== Mouse lung: ECM-enriched fraction versus whole-tissue lysate ==

Mouse lung tissue was analysed either as a whole, non-enriched lysate or after an extracellular matrix (ECM) enrichment procedure, and both preparations were measured by SWATH data-independent acquisition. ECM enrichment removes soluble cellular material so that insoluble matrix proteins (collagens, laminins, elastin and their partners) make up more of the sample. This comparison shows how the preparation method shifts the apparent protein make-up of the same tissue, not a biological change in the lung.

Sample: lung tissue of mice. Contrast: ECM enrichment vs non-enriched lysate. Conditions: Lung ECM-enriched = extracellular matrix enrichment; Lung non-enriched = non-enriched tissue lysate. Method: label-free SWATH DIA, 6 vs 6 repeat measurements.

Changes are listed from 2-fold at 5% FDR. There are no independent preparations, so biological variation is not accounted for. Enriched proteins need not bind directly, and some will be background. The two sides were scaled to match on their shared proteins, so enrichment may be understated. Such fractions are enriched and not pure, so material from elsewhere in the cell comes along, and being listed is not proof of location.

Of 229 proteins tested, 26 were enriched.

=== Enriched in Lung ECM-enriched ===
symbol	protein id	fold change	consistent replicates	q
Eln	P54320	4.4-fold	6/6	6e-07
Lamb3	Q61087	2.9-fold	6/6	6e-07
Emilin1	Q99K41	2.8-fold	6/6	7e-07
Fbln5	Q9WVH9	2.8-fold	6/6	5e-07
Col4a2	P08122	2.7-fold	6/6	3e-05
Rpl13a	P19253	2.6-fold	6/6	3e-06
Col18a1	P39061	2.5-fold	6/6	2e-06
Hspg2	Q05793	2.4-fold	6/6	1e-06
Krt19	P19001	2.4-fold	6/6	1e-06
Lama3	Q61789	2.4-fold	6/6	1e-06
Postn	Q62009	2.4-fold	6/6	2e-06
Lama5	Q61001	2.3-fold	6/6	6e-07
Lamb2	Q61292	2.3-fold	6/6	5e-07
Loxl1	P97873	2.3-fold	5/5	0.0001
Lamc1	P02468	2.3-fold	6/6	5e-07
Serpinh1	P19324	2.2-fold	6/6	2e-06
Lamc2	Q61092	2.2-fold	6/6	6e-06
Rps9	Q6ZWN5	2.2-fold	5/5	3e-05
Vim	P20152	2.1-fold	6/6	1e-06
Sftpa1	P35242	2.1-fold	6/6	1e-05
Krt7	Q9DCV7	2.1-fold	6/6	4e-06
Col6a2	Q02788	2-fold	6/6	2e-05
Des	P31001	2-fold	6/6	2e-05
Fga	E9PV24	2-fold	6/6	5e-06

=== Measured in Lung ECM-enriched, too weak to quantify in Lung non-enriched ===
gene name	accession	replicates detected
Sun2	Q8BJS4	5/6
Pxdn	Q3UQ28	6/6

Basement membrane components (laminin chains, collagen IV, perlecan, collagen XVIII, peroxidasin) and elastic fibre proteins (elastin, fibulin-5, EMILIN-1, LOXL1) lead the gains, consistent with enrichment of core matrisome. Insoluble cytoskeletal proteins such as keratins 7 and 19, vimentin and desmin also rise, as do some ribosomal proteins, which likely reflects co-purification of insoluble material rather than true matrix. Several values on each side are repeat runs of one mouse.